# Sus scrofa NADH-ubiquinone oxidoreductase chain 4 (MT-ND4) [O79881]

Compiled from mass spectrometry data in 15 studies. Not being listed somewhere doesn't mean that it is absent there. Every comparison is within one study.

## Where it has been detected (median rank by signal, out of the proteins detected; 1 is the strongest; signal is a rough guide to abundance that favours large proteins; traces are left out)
- duodenum [rank 320 of 3500 (1 study)]
- stomach pylorus [rank 380 of 3000 (1 study)]
- jejunum [rank 440 of 3500 (1 study)]
- cecum [rank 490 of 3500 (1 study)]
- proximal colon [rank 680 of 3500 (1 study)]
- heart left ventricle [rank 630 of 2400 (2 studies, 590 to 660)]
- ileum [rank 860 of 3300 (1 study)]
- distal colon [rank 940 of 3200 (1 study)]
- sperm [rank 680 of 1700 (1 study)]
- skeletal muscle (thigh) [rank 800 of 1700 (1 study)]
- skeletal muscle (upper arm) [rank 820 of 1600 (1 study)]
- heart [rank 790 of 1400 (1 study)]
- caudate nucleus [rank 1600 of 5100 (1 study)]
- skeletal muscle [rank 1000 of 1800 (2 studies, 720 to 1300)]
- stomach fundus [rank 1300 of 2400 (1 study)]
- heart [rank 1300 of 2400 (1 study)]
- sperm [rank 1100 of 1800 (1 study)]
- liver [rank 2700 of 5600 (1 study)]
- longissimus dorsi muscle [rank 2700 of 5100 (1 study)]
- cerebral cortex [rank 2800 of 4600 (1 study)]
- anterior pituitary cells [rank 3400 of 6400 (1 study)]
- pancreas [rank 3600 of 6900 (1 study)]
- pancreatic ductal organoids [rank 4500 of 8300 (1 study)]

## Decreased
- skeletal muscle of domestic pigs | DMD exon 52 deletion vs wild type, younger than 1 week | 2.1× (n=4)